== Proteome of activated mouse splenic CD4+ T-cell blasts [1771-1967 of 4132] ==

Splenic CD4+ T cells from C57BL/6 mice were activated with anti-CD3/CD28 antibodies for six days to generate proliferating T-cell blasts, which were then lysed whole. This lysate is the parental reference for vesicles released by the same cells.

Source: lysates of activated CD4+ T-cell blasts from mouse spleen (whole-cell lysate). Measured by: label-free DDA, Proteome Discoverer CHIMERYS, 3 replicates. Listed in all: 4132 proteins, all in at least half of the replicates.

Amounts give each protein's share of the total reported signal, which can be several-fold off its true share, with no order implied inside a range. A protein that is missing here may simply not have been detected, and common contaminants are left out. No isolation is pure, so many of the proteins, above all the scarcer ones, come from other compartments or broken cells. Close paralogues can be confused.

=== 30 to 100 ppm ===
Aladin (Aaas): annotated in: nucleus and nuclear pore complex; Adenosine deaminase (Ada): annotated in: cell membrane and cell junction; Adhesion G protein-coupled receptor E5 (Adgre5): annotated in: cell membrane and secreted; Mitochondrial inner membrane m-AAA protease component AFG3L2 (Afg3l2): annotated in: mitochondrion; A-kinase anchor protein 13 (Akap13): annotated in: cytoplasm and cytosol; AMP deaminase 2 (Ampd2); ADP-ribosylation factor GTPase-activating protein 2 (Arfgap2): annotated in: cytoplasm and Golgi; Arginine and glutamate-rich protein 1 (Arglu1): annotated in: nucleus and chromosome; ADP-ribosylation factor-like protein 1 (Arl1): annotated in: Golgi and membrane; Ubiquitin-like modifier-activating enzyme ATG7 (Atg7): annotated in: cytoplasm and preautophagosomal structure; ATP synthase F(1) complex subunit delta, mitochondrial (Atp5f1d): annotated in: mitochondrion.
V-type proton ATPase subunit H (Atp6v1h): annotated in: cytoplasmic vesicle and clathrin-coated vesicle membrane; Transcriptional regulator ATRX (Atrx): annotated in: nucleus and chromosome; Mitochondrial chaperone BCS1 (Bcs1l): annotated in: mitochondrion; Baculoviral IAP repeat-containing protein 2 (Birc2): annotated in: cytoplasm and nucleus; BRI3-binding protein (Bri3bp): annotated in: mitochondrion; Bystin (Bysl): annotated in: cytoplasm and nucleus; Calcium/calmodulin-dependent protein kinase type IV (Camk4): annotated in: cytoplasm and nucleus; CD2-associated protein (Cd2ap): annotated in: cytoplasm and cytoskeleton; Leukocyte surface antigen CD53 (Cd53): annotated in: cell membrane and cell junction; Borealin (Cdca8): annotated in: nucleus and nucleolus; Cyclin-dependent kinase 9 (Cdk9): annotated in: nucleus and cytoplasm.
MICOS complex subunit Mic19 (Chchd3): annotated in: mitochondrion and cytoplasm; Citron Rho-interacting kinase (Cit): annotated in: cytoplasm; Metal transporter CNNM4 (Cnnm4): annotated in: cell membrane; Protein canopy homolog 2 (Cnpy2): annotated in: endoplasmic reticulum; Coatomer subunit gamma-2 (Copg2): annotated in: cytoplasm and cytosol; Complement component receptor 1-like protein (Cr1l): annotated in: membrane; Lysosomal protective protein (Ctsa): annotated in: lysosome; Cathepsin B (Ctsb): annotated in: lysosome and melanosome; DDB1- and CUL4-associated factor 1 (Dcaf1): annotated in: cytoplasm and nucleus; Differentially expressed in FDCP 6 (Def6): annotated in: cytoplasm and cell membrane; Microprocessor complex subunit DGCR8 (Dgcr8): annotated in: nucleus and nucleolus.
Dehydrogenase/reductase SDR family member 13 (Dhrs13): annotated in: secreted; Zinc finger protein ubi-d4 (Dpf2): annotated in: nucleus and cytoplasm; Dynein light chain 1, cytoplasmic (Dynll1): annotated in: cytoplasm and cytoskeleton; EH domain-containing protein 4 (Ehd4): annotated in: early endosome membrane and recycling endosome membrane; Translation initiation factor eIF2B subunit beta (Eif2b2): annotated in: cytoplasm and cytosol; Elongator complex protein 2 (Elp2): annotated in: cytoplasm and nucleus; Emerin (Emd): annotated in: nucleus; Echinoderm microtubule-associated protein-like 2 (Eml2): annotated in: cytoplasm and cytoskeleton; Protein enabled homolog (Enah): annotated in: cytoplasm and cytoskeleton; Exosome complex component RRP43 (Exosc8): annotated in: cytoplasm and nucleus; Proteinase-activated receptor 1 (F2r): annotated in: cell membrane.
Acidic fibroblast growth factor intracellular-binding protein (Fibp): annotated in: nucleus and endomembrane system; Mitochondrial fission 1 protein (Fis1): annotated in: mitochondrion and peroxisome; Ferritin heavy chain (Fth1): annotated in: cytoplasm and cytoplasmic vesicle; ATPase GET3 (Get3): annotated in: cytoplasm and endoplasmic reticulum; Glycolipid transfer protein (Gltp): annotated in: cytoplasm; GDP-mannose 4,6 dehydratase (Gmds); Mannose-1-phosphate guanylyltransferase catalytic subunit beta (Gmppb): annotated in: cytoplasm; N-acetylglucosamine-1-phosphotransferase subunits alpha/beta (Gnptab): annotated in: Golgi; Golgi membrane protein 1 (Golm1): annotated in: Golgi; G protein-coupled receptor kinase 6 (Grk6): annotated in: membrane; Glycogen synthase kinase-3 beta (Gsk3b): annotated in: cytoplasm and nucleus.
Hydroxyacyl-coenzyme A dehydrogenase, mitochondrial (Hadh): annotated in: mitochondrion and nucleus; Heterogeneous nuclear ribonucleoprotein H2 (Hnrnph2): annotated in: nucleus and nucleoplasm; GTPase HRas (Hras): annotated in: cell membrane and Golgi; Intercellular adhesion molecule 1 (Icam1): annotated in: membrane; Cation-independent mannose-6-phosphate receptor (Igf2r): annotated in: Golgi and endosome membrane; Inter-alpha-trypsin inhibitor heavy chain H5 (Itih5): annotated in: secreted; Tyrosine-protein kinase ITK/TSK (Itk): annotated in: cytoplasm and nucleus; Inosine triphosphate pyrophosphatase (Itpa): annotated in: cytoplasm; Lysine-specific histone demethylase 1A (Kdm1a): annotated in: nucleus and chromosome; Kinesin-like protein KIF22 (Kif22): annotated in: nucleus and cytoplasm; Lymphocyte activation gene 3 protein (Lag3): annotated in: cell membrane and secreted.
L-lactate dehydrogenase B chain (Ldhb): annotated in: cytoplasm and mitochondrion; Leucine-rich repeat serine/threonine-protein kinase 1 (Lrrk1): annotated in: cytoplasm and cell membrane; U6 snRNA-associated Sm-like protein LSm7 (Lsm7): annotated in: nucleus; U6 snRNA-associated Sm-like protein LSm8 (Lsm8): annotated in: nucleus; Core histone macro-H2A.2 (Macroh2a2): annotated in: nucleus and chromosome; Dual specificity mitogen-activated protein kinase kinase 3 (Map2k3); RNA N(6)-adenosine-methyltransferase METTL16 (Mettl16): annotated in: nucleus and cytoplasm; U3 small nucleolar ribonucleoprotein protein MPP10 (Mphosph10): annotated in: nucleus and nucleolus; Large ribosomal subunit protein mL37 (Mrpl37): annotated in: mitochondrion; Large ribosomal subunit protein uL4m (Mrpl4): annotated in: mitochondrion; Large ribosomal subunit protein mL46 (Mrpl46): annotated in: mitochondrion.
Small ribosomal subunit protein mS22 (Mrps22): annotated in: mitochondrion; Small ribosomal subunit protein uS7m (Mrps7): annotated in: mitochondrion; Mitochondrial peptide methionine sulfoxide reductase (Msra): annotated in: mitochondrion and cytoplasm; Methionine synthase (Mtr): annotated in: cytoplasm; Myosin-14 (Myh14); Unconventional myosin-XVIIIa (Myo18a): annotated in: Golgi and cytoplasm; Asparaginyl-tRNA synthetase (Nars2): annotated in: mitochondrion; Neurobeachin-like protein 2 (Nbeal2): annotated in: endoplasmic reticulum; Nuclear cap-binding protein subunit 3 (Ncbp3): annotated in: nucleus and cytoplasm; Nicastrin (Ncstn): annotated in: membrane and cytoplasmic vesicle membrane; NADH dehydrogenase [ubiquinone] 1 alpha subcomplex subunit 5 (Ndufa5): annotated in: mitochondrion.
NADH dehydrogenase [ubiquinone] 1 beta subcomplex subunit 5, mitochondrial (Ndufb5): annotated in: mitochondrion; Negative elongation factor A (Nelfa): annotated in: nucleus; Ribosome quality control complex subunit NEMF (Nemf): annotated in: cytoplasm and cytosol; Protein Niban 1 (Niban1): annotated in: cytoplasm and membrane; Omega-amidase NIT2 (Nit2): annotated in: cytoplasm; Nucleolar protein 10 (Nol10): annotated in: nucleus and nucleolus; Nuclear protein localization protein 4 homolog (Nploc4): annotated in: cytoplasm and cytosol; Nucleoporin Nup43 (Nup43): annotated in: chromosome and centromere; Nuclear pore complex protein Nup88 (Nup88): annotated in: nucleus and nuclear pore complex; Opioid growth factor receptor (Ogfr): annotated in: cytoplasm and nucleus; Oxysterol-binding protein 1 (Osbp): annotated in: cytoplasm and cytosol.
Protein-arginine deiminase type-2 (Padi2): annotated in: cytoplasm; Protein PALS2 (Pals2): annotated in: membrane; Protein mono-ADP-ribosyltransferase PARP9 (Parp9): annotated in: cytoplasm and cytosol; Propionyl-CoA carboxylase alpha chain, mitochondrial (Pcca): annotated in: mitochondrion; Peflin (Pef1): annotated in: cytoplasm and endoplasmic reticulum; Prefoldin subunit 1 (Pfdn1); Glycerol-3-phosphate phosphatase (Pgp); GPI-anchor transamidase component PIGS (Pigs): annotated in: endoplasmic reticulum; Phosphatidylinositol 3-kinase regulatory subunit alpha (Pik3r1); DNA-directed RNA polymerases I and III subunit RPAC1 (Polr1c): annotated in: nucleus and cytoplasm; Peptidyl-prolyl cis-trans isomerase-like 1 (Ppil1): annotated in: nucleus.
Serine/threonine-protein phosphatase 2B catalytic subunit beta isoform (Ppp3cb): annotated in: cytoplasm; 5'-AMP-activated protein kinase subunit gamma-1 (Prkag1); Protein kinase C beta type (Prkcb): annotated in: cytoplasm and nucleus; Pre-mRNA-splicing factor 38A (Prpf38a): annotated in: nucleus; Prosaposin (Psap): annotated in: secreted and lysosome; Small ribosomal subunit protein mS39 (Ptcd3): annotated in: mitochondrion; Prothymosin alpha (Ptma): annotated in: nucleus; Tyrosine-protein phosphatase non-receptor type 7 (Ptpn7): annotated in: cytoplasm and cytoskeleton; Transcriptional regulator protein Pur-beta (Purb): annotated in: nucleus; Periodic tryptophan protein 1 homolog (Pwp1): annotated in: nucleus and nucleolus; Periodic tryptophan protein 2 homolog (Pwp2): annotated in: nucleus and nucleolus.
Pyrroline-5-carboxylate reductase 3 (Pycr3): annotated in: cytoplasm; Ras-related protein Rab-18 (Rab18): annotated in: endoplasmic reticulum and Golgi; Ras-related protein Rab-21 (Rab21): annotated in: endoplasmic reticulum and Golgi; mRNA export factor (Rae1): annotated in: cytoplasm and nucleus; Ras GTPase-activating protein 2 (Rasa2): annotated in: cell membrane; Ras GTPase-activating protein 3 (Rasa3); Ras association domain-containing protein 2 (Rassf2): annotated in: nucleus and cytoplasm; Regulator of G-protein signaling 12 (Rgs12): annotated in: nucleus and cytoplasm; Rapamycin-insensitive companion of mTOR (Rictor): annotated in: cell membrane and endoplasmic reticulum; Telomere-associated protein RIF1 (Rif1): annotated in: nucleus and chromosome; Ribonuclease H2 subunit A (Rnaseh2a): annotated in: nucleus.
Ribosomal RNA processing protein 1 homolog B (Rrp1b): annotated in: nucleus and nucleolus; Scavenger receptor class B member 1 (Scarb1): annotated in: cell membrane and membrane; Stearoyl-CoA desaturase 2 (Scd2): annotated in: endoplasmic reticulum and microsome membrane; Sterol carrier protein 2 (Scp2): annotated in: cytoplasm and peroxisome; Succinate dehydrogenase cytochrome b560 subunit, mitochondrial (Sdhc): annotated in: mitochondrion; Small glutamine-rich tetratricopeptide repeat-containing protein alpha (Sgta): annotated in: cytoplasm and nucleus; SHC SH2 domain-binding protein 1 (Shcbp1): annotated in: midbody and cytoplasm; Tricarboxylate transport protein, mitochondrial (Slc25a1): annotated in: mitochondrion; Mitochondrial adenyl nucleotide antiporter SLC25A24 (Slc25a24): annotated in: mitochondrion; Sorting nexin-3 (Snx3): annotated in: early endosome and cytoplasmic vesicle; Signal peptidase complex subunit 1 (Spcs1): annotated in: endoplasmic reticulum.
Signal recognition particle 14 kDa protein (Srp14): annotated in: cytoplasm; Signal transducer and transcription activator 6 (Stat6): annotated in: cytoplasm and nucleus; Serine/threonine-protein kinase 17B (Stk17b): annotated in: nucleus and cell membrane; Serine/threonine-protein kinase 38 (Stk38): annotated in: nucleus and cytoplasm; Striatin (Strn): annotated in: cytoplasm and membrane; Polycomb protein Suz12 (Suz12): annotated in: nucleus and chromosome; Synaptotagmin-like protein 1 (Sytl1): annotated in: endomembrane system and cell membrane; Transforming acidic coiled-coil-containing protein 3 (Tacc3): annotated in: cytoplasm and cytoskeleton; Carabin (Tbc1d10c); Protein THEM6 (Them6): annotated in: secreted; Protein timeless homolog (Timeless): annotated in: nucleus and chromosome.
Transmembrane 7 superfamily member 3 (Tm7sf3): annotated in: cell membrane; Voltage-gated monoatomic cation channel TMEM109 (Tmem109): annotated in: nucleus and endoplasmic reticulum; Taperin (Tprn): annotated in: cell projection and stereocilium; Tumor necrosis factor receptor type 1-associated DEATH domain protein (Tradd): annotated in: nucleus and cytoplasm; tRNA (adenine(58)-N(1))-methyltransferase non-catalytic subunit TRM6 (Trmt6): annotated in: nucleus; Elongation factor Ts, mitochondrial (Tsfm): annotated in: mitochondrion; Ubiquitin-conjugating enzyme E2 variant 1 (Ube2v1): annotated in: nucleus; Ubiquitin carboxyl-terminal hydrolase isozyme L1 (Uchl1): annotated in: cytoplasm and endoplasmic reticulum; Uridine-cytidine kinase 2 (Uck2); Something about silencing protein 10 (Utp3): annotated in: nucleus and nucleolus; Vacuolar protein-sorting-associated protein 25 (Vps25): annotated in: cytoplasm and endosome membrane.
Vacuolar protein sorting-associated protein 26A (Vps26a): annotated in: cytoplasm and endosome membrane; Y-box-binding protein 3 (Ybx3): annotated in: cytoplasm and nucleus; YTH domain-containing family protein 2 (Ythdf2): annotated in: cytoplasm and cytosol.

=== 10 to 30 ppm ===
Tyrosine-protein kinase ABL1 (Abl1): annotated in: cytoplasm and cytoskeleton; Medium-chain specific acyl-CoA dehydrogenase, mitochondrial (Acadm): annotated in: mitochondrion; Proteasomal ubiquitin receptor ADRM1 (Adrm1): annotated in: cytoplasm and nucleus; ADP-ribosylation factor-like protein 6-interacting protein 1 (Arl6ip1): annotated in: endomembrane system and endoplasmic reticulum; Phospholipid-transporting ATPase VA (Atp10a): annotated in: cell membrane and endoplasmic reticulum; E3 ubiquitin-protein ligase CBL (Cbl): annotated in: cytoplasm and cell membrane; Coiled-coil domain-containing protein 88B (Ccdc88b): annotated in: membrane and cytoplasm; T-cell differentiation antigen CD6 (Cd6): annotated in: cell membrane; Oxygen-dependent coproporphyrinogen-III oxidase, mitochondrial (Cpox): annotated in: mitochondrion; Casein kinase II subunit alpha' (Csnk2a2): annotated in: nucleus and cytoplasm; DDB1- and CUL4-associated factor 13 (Dcaf13): annotated in: nucleus and nucleolus; F-box only protein 6 (Fbxo6): annotated in: cytoplasm; Protein MAK16 homolog (Mak16): annotated in: nucleus and nucleolus; Dual specificity mitogen-activated protein kinase kinase 2 (Map2k2): annotated in: cytoplasm and membrane; Diphosphomevalonate decarboxylase (Mvd): annotated in: cytoplasm; Phosphofurin acidic cluster sorting protein 1 (Pacs1): annotated in: Golgi; Poly(A)-specific ribonuclease PARN (Parn): annotated in: nucleus and cytoplasm; PCI domain-containing protein 2 (Pcid2): annotated in: cytoplasm and nucleus; Phosphoenolpyruvate carboxykinase [GTP], mitochondrial (Pck2): annotated in: mitochondrion.
14 kDa phosphohistidine phosphatase (Phpt1): annotated in: cytoplasm; Protein kinase C alpha type (Prkca): annotated in: cytoplasm and cell membrane; Protein-tyrosine kinase 2-beta (Ptk2b): annotated in: cytoplasm and perinuclear region; E3 ubiquitin-protein ligase BRE1A (Rnf20): annotated in: nucleus; Equilibrative nucleoside transporter 1 (Slc29a1): annotated in: basolateral cell membrane and apical cell membrane; Nesprin-3 (Syne3): annotated in: nucleus and rough endoplasmic reticulum; THO complex subunit 6 homolog (Thoc6): annotated in: nucleus; TIP41-like protein (Tiprl): annotated in: cytoplasm; TELO2-interacting protein 2 (Tti2); U3 small nucleolar RNA-associated protein 14 homolog A (Utp14a): annotated in: nucleus and nucleolus.